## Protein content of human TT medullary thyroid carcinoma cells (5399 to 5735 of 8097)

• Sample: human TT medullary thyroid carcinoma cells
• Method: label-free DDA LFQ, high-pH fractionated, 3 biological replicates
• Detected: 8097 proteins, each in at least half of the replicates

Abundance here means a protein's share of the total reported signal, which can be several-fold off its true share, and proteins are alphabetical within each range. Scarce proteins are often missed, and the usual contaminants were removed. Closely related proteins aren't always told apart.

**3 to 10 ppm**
• ABCC5 – ATP-binding cassette sub-family C member 5 [O15440]
• ABHD14A – Protein ABHD14A [Q9BUJ0]
• ABTB3 – Ankyrin repeat- and BTB/POZ domain-containing protein 3 [A6QL63]
• ACAD10 – Acyl-CoA dehydrogenase family member 10 [Q6JQN1]
• ACTR6 – Actin-related protein 6 [Q9GZN1]
• ACTR8 – Actin-related protein 8 [Q9H981]
• ADCK5 – Uncharacterized aarF domain-containing protein kinase 5 [Q3MIX3]
• AGL – Glycogen debranching enzyme [P35573]
• AHDC1 – Transcription factor Gibbin [Q5TGY3]
• AKTIP – AKT-interacting protein [Q9H8T0]
• ANKS6 – Ankyrin repeat and SAM domain-containing protein 6 [Q68DC2]
• ANO1 – Anoctamin-1 [Q5XXA6]
• ANXA9 – Annexin A9 [O76027]
• APC – Adenomatous polyposis coli protein [P25054]
• ARHGEF10L – Rho guanine nucleotide exchange factor 10-like protein [Q9HCE6]
• ARNT – Aryl hydrocarbon receptor nuclear translocator [P27540]
• ASS1 – Argininosuccinate synthase [P00966]
• ATF6B – Cyclic AMP-dependent transcription factor ATF-6 beta [Q99941]
• ATG16L1 – Autophagy-related protein 16-1 [Q676U5]
• ATN1 – Atrophin-1 [P54259]
• ATP2B3 – Plasma membrane calcium-transporting ATPase 3 [Q16720]
• ATP6V1B1 – V-type proton ATPase subunit B, kidney isoform [P15313]
• B3GALNT1 – UDP-GalNAc:beta-1,3-N-acetylgalactosaminyltransferase 1 [O75752]
• BAIAP2L1 – BAR/IMD domain-containing adapter protein 2-like 1 [Q9UHR4]
• BAK1 – Bcl-2 homologous antagonist/killer [Q16611]
• BCAR1 – Breast cancer anti-estrogen resistance protein 1 [P56945]
• BLOC1S3 – Biogenesis of lysosome-related organelles complex 1 subunit 3 [Q6QNY0]
• BMERB1 – bMERB domain-containing protein 1 [Q96MC5]
• BOLA1 – BolA-like protein 1 [Q9Y3E2]
• BPGM – Bisphosphoglycerate mutase [P07738]
• BRAF – Serine/threonine-protein kinase B-raf [P15056]
• C19orf25 – UPF0449 protein C19orf25 [Q9UFG5]
• C1orf122 – Uncharacterized protein C1orf122 [Q6ZSJ8]
• C1orf43 – Protein C1orf43 [Q9BWL3]
• C6orf47 – Uncharacterized protein C6orf47 [O95873]
• CAAP1 – Caspase activity and apoptosis inhibitor 1 [Q9H8G2]
• CASKIN2 – Caskin-2 [Q8WXE0]
• CCDC167 – Coiled-coil domain-containing protein 167 [Q9P0B6]
• CCNT2 – Cyclin-T2 [O60583]
• CD63 – CD63 antigen [P08962]
• CD82 – CD82 antigen [P27701]
• CD99L2 – CD99 antigen-like protein 2 [Q8TCZ2]
• CDC42EP4 – Cdc42 effector protein 4 [Q9H3Q1]
• CDH6 – Cadherin-6 [P55285]
• CDK13 – Cyclin-dependent kinase 13 [Q14004]
• CDK5RAP1 – Mitochondrial tRNA methylthiotransferase CDK5RAP1 [Q96SZ6]
• CELF3 – CUGBP Elav-like family member 3 [Q5SZQ8]
• CEP152 – Centrosomal protein of 152 kDa [O94986]
• CEP55 – Centrosomal protein of 55 kDa [Q53EZ4]
• CHKA – Choline kinase alpha [P35790]
• CHRAC1 – Chromatin accessibility complex protein 1 [Q9NRG0]
• CLASRP – CLK4-associating serine/arginine rich protein [Q8N2M8]
• CLCN3 – H(+)/Cl(-) exchange transporter 3 [P51790]
• CMC4 – Cx9C motif-containing protein 4 [P56277]
• CMPK2 – UMP-CMP kinase 2, mitochondrial [Q5EBM0]
• CNOT6L – CCR4-NOT transcription complex subunit 6-like [Q96LI5]
• CNOT8 – CCR4-NOT transcription complex subunit 8 [Q9UFF9]
• CREG1 – Protein CREG1 [O75629]
• CRTC2 – CREB-regulated transcription coactivator 2 [Q53ET0]
• CRYL1 – Lambda-crystallin homolog [Q9Y2S2]
• CTNNAL1 – Alpha-catulin [Q9UBT7]
• CYB5R4 – Cytochrome b5 reductase 4 [Q7L1T6]
• CYTH1 – Cytohesin-1 [Q15438]
• DCTN5 – Dynactin subunit 5 [Q9BTE1]
• DDHD1 – Phospholipase DDHD1 [Q8NEL9]
• DDX19B – ATP-dependent RNA helicase DDX19B [Q9UMR2]
• DENND2A – DENN domain-containing protein 2A [Q9ULE3]
• DGKA – Diacylglycerol kinase alpha [P23743]
• DHRSX – Polyprenol dehydrogenase [Q8N5I4]
• DNAJC17 – DnaJ homolog subfamily C member 17 [Q9NVM6]
• DNAJC30 – DnaJ homolog subfamily C member 30, mitochondrial [Q96LL9]
• DPAGT1 – UDP-N-acetylglucosamine--dolichyl-phosphate N-acetylglucosaminephosphotransferase [Q9H3H5]
• DPF3 – Zinc finger protein DPF3 [Q92784]
• DPH1 – 2-(3-amino-3-carboxypropyl)histidine synthase subunit 1 [Q9BZG8]
• DPP8 – Dipeptidyl peptidase 8 [Q6V1X1]
• DTNBP1 – Dysbindin [Q96EV8]
• DVL2 – Segment polarity protein dishevelled homolog DVL-2 [O14641]
• DYNC2H1 – Cytoplasmic dynein 2 heavy chain 1 [Q8NCM8]
• EBP – 3-beta-hydroxysteroid-Delta(8),Delta(7)-isomerase [Q15125]
• EEPD1 – Endonuclease/exonuclease/phosphatase family domain-containing protein 1 [Q7L9B9]
• ELMO2 – Engulfment and cell motility protein 2 [Q96JJ3]
• ELOVL2 – Very long chain fatty acid elongase 2 [Q9NXB9]
• ELP4 – Elongator complex protein 4 [Q96EB1]
• ENTPD6 – Ectonucleoside triphosphate diphosphohydrolase 6 [O75354]
• EPC1 – Enhancer of polycomb homolog 1 [Q9H2F5]
• EPC2 – Enhancer of polycomb homolog 2 [Q52LR7]
• EPHB2 – Ephrin type-B receptor 2 [P29323]
• EPS8 – Epidermal growth factor receptor kinase substrate 8 [Q12929]
• ERCC5 – DNA excision repair protein ERCC-5 [P28715]
• ERCC6 – DNA excision repair protein ERCC-6 [Q03468]
• ERN1 – Serine/threonine-protein kinase/endoribonuclease IRE1 [O75460]
• ETAA1 – Ewing's tumor-associated antigen 1 [Q9NY74]
• ETFRF1 – Electron transfer flavoprotein regulatory factor 1 [Q6IPR1]
• EXOG – Nuclease EXOG, mitochondrial [Q9Y2C4]
• EXTL2 – Exostosin-like 2 [Q9UBQ6]
• FAM111B – Serine protease FAM111B [Q6SJ93]
• FASTKD1 – FAST kinase domain-containing protein 1, mitochondrial [Q53R41]
• FBXL12 – F-box/LRR-repeat protein 12 [Q9NXK8]
• FBXO21 – F-box only protein 21 [O94952]
• FCHSD2 – F-BAR and double SH3 domains protein 2 [O94868]
• FGFR1OP2 – FGFR1 oncogene partner 2 [Q9NVK5]
• FIG4 – Polyphosphoinositide phosphatase [Q92562]
• FLYWCH1 – FLYWCH-type zinc finger-containing protein 1 [Q4VC44]
• FMN2 – Formin-2 [Q9NZ56]
• FOXJ3 – Forkhead box protein J3 [Q9UPW0]
• FRK – Tyrosine-protein kinase FRK [P42685]
• FTL – Ferritin light chain [P02792]
• FUNDC1 – FUN14 domain-containing protein 1 [Q8IVP5]
• FXN – Frataxin, mitochondrial [Q16595]
• G6PC3 – Glucose-6-phosphatase 3 [Q9BUM1]
• GABARAP – Gamma-aminobutyric acid receptor-associated protein [O95166]
• GALNT13 – Polypeptide N-acetylgalactosaminyltransferase 13 [Q8IUC8]
• GALNT18 – Polypeptide N-acetylgalactosaminyltransferase 18 [Q6P9A2]
• GATC – Glutamyl-tRNA(Gln) amidotransferase subunit C, mitochondrial [O43716]
• GCNT3 – Beta-1,3-galactosyl-O-glycosyl-glycoprotein beta-1,6-N-acetylglucosaminyltransferase 3 [O95395]
• GGCX – Vitamin K-dependent gamma-carboxylase [P38435]
• GIT2 – ARF GTPase-activating protein GIT2 [Q14161]
• GLMN – Glomulin [Q92990]
• GLMP – Glycosylated lysosomal membrane protein [Q8WWB7]
• GLS2 – Glutaminase liver isoform, mitochondrial [Q9UI32]
• GLUL – Glutamine synthetase [P15104]
• GNG2 – Guanine nucleotide-binding protein G(I)/G(S)/G(O) subunit gamma-2 [P59768]
• GNPTAB – N-acetylglucosamine-1-phosphotransferase subunits alpha/beta [Q3T906]
• GOLGA1 – Golgin subfamily A member 1 [Q92805]
• GPALPP1 – GPALPP motifs-containing protein 1 [Q8IXQ4]
• GPATCH11 – G patch domain-containing protein 11 [Q8N954]
• GPR107 – Protein GPR107 [Q5VW38]
• GPRASP2 – G-protein coupled receptor-associated sorting protein 2 [Q96D09]
• GRB7 – Growth factor receptor-bound protein 7 [Q14451]
• GRK5 – G protein-coupled receptor kinase 5 [P34947]
• GTF2H3 – General transcription factor IIH subunit 3 [Q13889]
• HAUS5 – HAUS augmin-like complex subunit 5 [O94927]
• HDAC4 – Histone deacetylase 4 [P56524]
• HDAC7 – Histone deacetylase 7 [Q8WUI4]
• HEATR3 – HEAT repeat-containing protein 3 [Q7Z4Q2]
• HMMR – Hyaluronan mediated motility receptor [O75330]
• HPS6 – BLOC-2 complex member HPS6 [Q86YV9]
• IGFBP7 – Insulin-like growth factor-binding protein 7 [Q16270]
• IMP4 – U3 small nucleolar ribonucleoprotein protein IMP4 [Q96G21]
• INPP5A – Inositol polyphosphate-5-phosphatase A [Q14642]
• INPP5F – Phosphatidylinositide phosphatase SAC2 [Q9Y2H2]
• JMJD1C – Probable JmjC domain-containing histone demethylation protein 2C [Q15652]
• JMJD8 – JmjC domain-containing protein 8 [Q96S16]
• JUND – Transcription factor JunD [P17535]
• KANSL3 – KAT8 regulatory NSL complex subunit 3 [Q9P2N6]
• KAZN – Kazrin [Q674X7]
• KCNK17 – Potassium channel subfamily K member 17 [Q96T54]
• KCTD1 – BTB/POZ domain-containing protein KCTD1 [Q719H9]
• KIAA1549 – UPF0606 protein KIAA1549 [Q9HCM3]
• KIF20B – Kinesin-like protein KIF20B [Q96Q89]
• KIT – Mast/stem cell growth factor receptor Kit [P10721]
• KLHL11 – Kelch-like protein 11 [Q9NVR0]
• KMT2B – Histone-lysine N-methyltransferase 2B [Q9UMN6]
• KMT2C – Histone-lysine N-methyltransferase 2C [Q8NEZ4]
• LAMB1 – Laminin subunit beta-1 [P07942]
• LETMD1 – LETM1 domain-containing protein 1 [Q6P1Q0]
• LGALSL – Galectin-related protein [Q3ZCW2]
• LMF1 – Lipase maturation factor 1 [Q96S06]
• LNX1 – E3 ubiquitin-protein ligase LNX [Q8TBB1]
• LSM1 – U6 snRNA-associated Sm-like protein LSm1 [O15116]
• LSM7 – U6 snRNA-associated Sm-like protein LSm7 [Q9UK45]
• LYSMD1 – LysM and putative peptidoglycan-binding domain-containing protein 1 [Q96S90]
• LYST – Lysosomal-trafficking regulator [Q99698]
• MAPK12 – Mitogen-activated protein kinase 12 [P53778]
• MARK1 – Serine/threonine-protein kinase MARK1 [Q9P0L2]
• MARVELD2 – MARVEL domain-containing protein 2 [Q8N4S9]
• MBOAT2 – Membrane-bound glycerophospholipid O-acyltransferase 2 [Q6ZWT7]
• MBTPS1 – Membrane-bound transcription factor site-1 protease [Q14703]
• MED6 – Mediator of RNA polymerase II transcription subunit 6 [O75586]
• MED8 – Mediator of RNA polymerase II transcription subunit 8 [Q96G25]
• METTL16 – RNA N(6)-adenosine-methyltransferase METTL16 [Q86W50]
• MGA – MAX gene-associated protein [Q8IWI9]
• MGAT1 – Alpha-1,3-mannosyl-glycoprotein 2-beta-N-acetylglucosaminyltransferase [P26572]
• Mgu – Uroporphyrinogen-III synthase [P10746]
• MINK1 – Misshapen-like kinase 1 [Q8N4C8]
• MOCS2 – Molybdopterin synthase catalytic subunit [O96007]
• MT-ATP8 – ATP synthase F(0) complex subunit 8 [P03928]
• MTFP1 – Mitochondrial fission process protein 1 [Q9UDX5]
• MTMR2 – Phosphatidylinositol-3,5-bisphosphate 3-phosphatase MTMR2 [Q13614]
• MVB12B – Multivesicular body subunit 12B [Q9H7P6]
• MZT2B – Mitotic-spindle organizing protein 2B [Q6NZ67]
• NAALAD2 – N-acetylated-alpha-linked acidic dipeptidase 2 [Q9Y3Q0]
• NAT1 – Arylamine N-acetyltransferase 1 [P18440]
• NCAPH2 – Condensin-2 complex subunit H2 [Q6IBW4]
• NDFIP1 – NEDD4 family-interacting protein 1 [Q9BT67]
• NECAP2 – Adaptin ear-binding coat-associated protein 2 [Q9NVZ3]
• NEURL1 – E3 ubiquitin-protein ligase NEURL1 [O76050]
• NEURL4 – Neuralized-like protein 4 [Q96JN8]
• NFAT5 – Nuclear factor of activated T-cells 5 [O94916]
• NFATC1 – Nuclear factor of activated T-cells, cytoplasmic 1 [O95644]
• NGRN – Neugrin [Q9NPE2]
• NLGN2 – Neuroligin-2 [Q8NFZ4]
• NR2F6 – Nuclear receptor subfamily 2 group F member 6 [P10588]
• NSMCE1 – Non-structural maintenance of chromosomes element 1 homolog [Q8WV22]
• NSMCE2 – E3 SUMO-protein ligase NSE2 [Q96MF7]
• NUBPL – Iron-sulfur cluster transfer protein NUBPL [Q8TB37]
• NUDT15 – Nucleotide triphosphate diphosphatase NUDT15 [Q9NV35]
• NUDT2 – Bis(5'-nucleosyl)-tetraphosphatase [asymmetrical] [P50583]
• OLFM3 – Noelin-3 [Q96PB7]
• OPA3 – Optic atrophy 3 protein [Q9H6K4]
• OSBPL11 – Oxysterol-binding protein-related protein 11 [Q9BXB4]
• OTUD7B – OTU domain-containing protein 7B [Q6GQQ9]
• OVCA2 – Esterase OVCA2 [Q8WZ82]
• PACSIN1 – Protein kinase C and casein kinase substrate in neurons protein 1 [Q9BY11]
• PARD6B – Partitioning defective 6 homolog beta [Q9BYG5]
• PARP12 – Protein mono-ADP-ribosyltransferase PARP12 [Q9H0J9]
• PBK – Lymphokine-activated killer T-cell-originated protein kinase [Q96KB5]
• PDE4D – 3',5'-cyclic-AMP phosphodiesterase 4D [Q08499]
• PEX10 – Peroxisome biogenesis factor 10 [O60683]
• PEX13 – Peroxisomal membrane protein PEX13 [Q92968]
• PGPEP1 – Pyroglutamyl-peptidase 1 [Q9NXJ5]
• PHF20L1 – PHD finger protein 20-like protein 1 [A8MW92]
• PHF23 – PHD finger protein 23 [Q9BUL5]
• PHLDB1 – Pleckstrin homology-like domain family B member 1 [Q86UU1]
• PIGX – GPI alpha-1,4-mannosyltransferase I, stabilizing subunit [Q8TBF5]
• PIK3C2B – Phosphatidylinositol 4-phosphate 3-kinase C2 domain-containing subunit beta [O00750]
• PIK3R1 – Phosphatidylinositol 3-kinase regulatory subunit alpha [P27986]
• PIP4P1 – Type 1 phosphatidylinositol 4,5-bisphosphate 4-phosphatase [Q86T03]
• PJA2 – E3 ubiquitin-protein ligase Praja-2 [O43164]
• PLCB1 – 1-phosphatidylinositol 4,5-bisphosphate phosphodiesterase beta-1 [Q9NQ66]
• PLEKHF1 – Pleckstrin homology domain-containing family F member 1 [Q96S99]
• PLGRKT – Plasminogen receptor (KT) [Q9HBL7]
• POLR2M – DNA-directed RNA polymerase II subunit GRINL1A [P0CAP2]
• POLR3D – DNA-directed RNA polymerase III subunit RPC4 [P05423]
• POLR3E – DNA-directed RNA polymerase III subunit RPC5 [Q9NVU0]
• POT1 – Protection of telomeres protein 1 [Q9NUX5]
• PPFIBP1 – Liprin-beta-1 [Q86W92]
• PPP1R3D – Protein phosphatase 1 regulatory subunit 3D [O95685]
• PSMG2 – Proteasome assembly chaperone 2 [Q969U7]
• PUDP – Pseudouridine-5'-phosphatase [Q08623]
• RAB29 – Ras-related protein Rab-7L1 [O14966]
• RAB32 – Ras-related protein Rab-32 [Q13637]
• RASA2 – Ras GTPase-activating protein 2 [Q15283]
• RDH12 – Retinol dehydrogenase 12 [Q96NR8]
• RETREG1 – Reticulophagy regulator 1 [Q9H6L5]
• REXO4 – RNA exonuclease 4 [Q9GZR2]
• RINL – Ras and Rab interactor-like protein [Q6ZS11]
• RIPOR1 – Rho family-interacting cell polarization regulator 1 [Q6ZS17]
• RMI1 – RecQ-mediated genome instability protein 1 [Q9H9A7]
• RMND5A – E3 ubiquitin-protein transferase RMND5A [Q9H871]
• RNASEL – 2-5A-dependent ribonuclease [Q05823]
• RNF13 – E3 ubiquitin-protein ligase RNF13 [O43567]
• RPIA – Ribose-5-phosphate isomerase [P49247]
• RPP25 – Ribonuclease P protein subunit p25 [Q9BUL9]
• SAC3D1 – SAC3 domain-containing protein 1 [A6NKF1]
• SASH1 – SAM and SH3 domain-containing protein 1 [O94885]
• SATB1 – DNA-binding protein SATB1 [Q01826]
• SCMH1 – Polycomb protein SCMH1 [Q96GD3]
• SDC4 – Syndecan-4 [P31431]
• SDHAF4 – Succinate dehydrogenase assembly factor 4, mitochondrial [Q5VUM1]
• SEC61G – Protein transport protein Sec61 subunit gamma [P60059]
• SELENOO – Protein adenylyltransferase SelO, mitochondrial [Q9BVL4]
• SENP8 – Sentrin-specific protease 8 [Q96LD8]
• SEPHS2 – Selenide, water dikinase 2 [Q99611]
• SEPTIN3 – Neuronal-specific septin-3 [Q9UH03]
• SERF2 – Small EDRK-rich factor 2 [P84101]
• SERPINB9 – Serpin B9 [P50453]
• SGCE – Epsilon-sarcoglycan [O43556]
• SGF29 – SAGA-associated factor 29 [Q96ES7]
• SHPRH – E3 ubiquitin-protein ligase SHPRH [Q149N8]
• SIRT5 – NAD-dependent protein deacylase sirtuin-5, mitochondrial [Q9NXA8]
• SIRT6 – NAD-dependent protein deacylase sirtuin-6 [Q8N6T7]
• SLC1A4 – Neutral amino acid transporter A [P43007]
• SLC25A44 – Solute carrier family 25 member 44 [Q96H78]
• SLC35A1 – CMP-sialic acid transporter [P78382]
• SLC39A14 – Metal cation symporter ZIP14 [Q15043]
• SLC67A1 – Solute carrier family 67 member A1 [Q96BI1]
• SLX9 – Ribosome biogenesis protein SLX9 homolog [Q9NSI2]
• SMDT1 – Essential MCU regulator, mitochondrial [Q9H4I9]
• SMIM1 – Small integral membrane protein 1 [B2RUZ4]
• SNTB2 – Beta-2-syntrophin [Q13425]
• SNX13 – Sorting nexin-13 [Q9Y5W8]
• SNX18 – Sorting nexin-18 [Q96RF0]
• SNX7 – Sorting nexin-7 [Q9UNH6]
• SORT1 – Sortilin [Q99523]
• SOWAHC – Ankyrin repeat domain-containing protein SOWAHC [Q53LP3]
• SPINDOC – Spindlin interactor and repressor of chromatin-binding protein [Q9BUA3]
• SPPL2A – Signal peptide peptidase-like 2A [Q8TCT8]
• SSBP4 – Single-stranded DNA-binding protein 4 [Q9BWG4]
• STARD3NL – STARD3 N-terminal-like protein [O95772]
• SYF2 – Pre-mRNA-splicing factor SYF2 [O95926]
• SYNJ2 – Synaptojanin-2 [O15056]
• TANK – TRAF family member-associated NF-kappa-B activator [Q92844]
• TARS3 – Threonine--tRNA ligase 2, cytoplasmic [A2RTX5]
• TBCK – TBC domain-containing protein kinase-like protein [Q8TEA7]
• TCEAL5 – Transcription elongation factor A protein-like 5 [Q5H9L2]
• TFDP1 – Transcription factor Dp-1 [Q14186]
• TMC4 – Voltage-gated chloride channel TMC4 [Q7Z404]
• TMCC1 – Transmembrane and coiled-coil domains protein 1 [O94876]
• TMEM126B – Complex I assembly factor TMEM126B, mitochondrial [Q8IUX1]
• TMEM97 – Sigma intracellular receptor 2 [Q5BJF2]
• TMPPE – Transmembrane protein with metallophosphoesterase domain [Q6ZT21]
• TMT1B – Thiol S-methyltransferase TMT1B [Q6UX53]
• TNFAIP8 – Tumor necrosis factor alpha-induced protein 8 [O95379]
• TNIP1 – TNFAIP3-interacting protein 1 [Q15025]
• TNRC6B – Trinucleotide repeat-containing gene 6B protein [Q9UPQ9]
• TOMM7 – Mitochondrial import receptor subunit TOM7 homolog [Q9P0U1]
• TOP3A – DNA topoisomerase 3-alpha [Q13472]
• TOR3A – Torsin-3A [Q9H497]
• TPRG1L – Tumor protein p63-regulated gene 1-like protein [Q5T0D9]
• TRAPPC14 – Trafficking protein particle complex subunit 14 [Q8WVR3]
• TRIM67 – Tripartite motif-containing protein 67 [Q6ZTA4]
• TRMT61B – tRNA (adenine(58)-N(1))-methyltransferase, mitochondrial [Q9BVS5]
• TRPC5 – Short transient receptor potential channel 5 [Q9UL62]
• TSEN34 – tRNA-splicing endonuclease subunit Sen34 [Q9BSV6]
• TTC14 – Tetratricopeptide repeat protein 14 [Q96N46]
• TTC4 – Tetratricopeptide repeat protein 4 [O95801]
• TYMS – Thymidylate synthase [P04818]
• UBE2A – Ubiquitin-conjugating enzyme E2 A [P49459]
• UBE2D1 – Ubiquitin-conjugating enzyme E2 D1 [P51668]
• UBIAD1 – UbiA prenyltransferase domain-containing protein 1 [Q9Y5Z9]
• ULBP2/RAET1G/RAET1L – UL16-binding protein 2 [Q9BZM5]
• UPF3B – Regulator of nonsense transcripts 3B [Q9BZI7]
• USF2 – Upstream stimulatory factor 2 [Q15853]
• USP20 – Ubiquitin carboxyl-terminal hydrolase 20 [Q9Y2K6]
• USP3 – Ubiquitin carboxyl-terminal hydrolase 3 [Q9Y6I4]
• UTP23 – rRNA-processing protein UTP23 homolog [Q9BRU9]
• UVRAG – UV radiation resistance-associated gene protein [Q9P2Y5]
• VKORC1 – Vitamin K epoxide reductase complex subunit 1 [Q9BQB6]
• VKORC1L1 – Vitamin K epoxide reductase complex subunit 1-like protein 1 [Q8N0U8]
• WDR59 – GATOR2 complex protein WDR59 [Q6PJI9]
• WDR76 – WD repeat-containing protein 76 [Q9H967]
• YJU2 – Splicing factor YJU2 [Q9BW85]
• ZBTB11 – Zinc finger and BTB domain-containing protein 11 [O95625]
• ZBTB2 – Zinc finger and BTB domain-containing protein 2 [Q8N680]
• ZBTB7A – Zinc finger and BTB domain-containing protein 7A [O95365]
• ZC3H7B – Zinc finger CCCH domain-containing protein 7B [Q9UGR2]
• ZCCHC17 – Zinc finger CCHC domain-containing protein 17 [Q9NP64]
• ZHX1 – Zinc fingers and homeoboxes protein 1 [Q9UKY1]
• ZHX3 – Zinc fingers and homeoboxes protein 3 [Q9H4I2]
• ZMIZ1 – Zinc finger MIZ domain-containing protein 1 [Q9ULJ6]
• ZNF280D – Zinc finger protein 280D [Q6N043]
• ZNF292 – Zinc finger protein 292 [O60281]
• ZNF579 – Zinc finger protein 579 [Q8NAF0]
• ZNF618 – Zinc finger protein 618 [Q5T7W0]
• ZNF787 – Zinc finger protein 787 [Q6DD87]
• ZNF827 – Zinc finger protein 827 [Q17R98]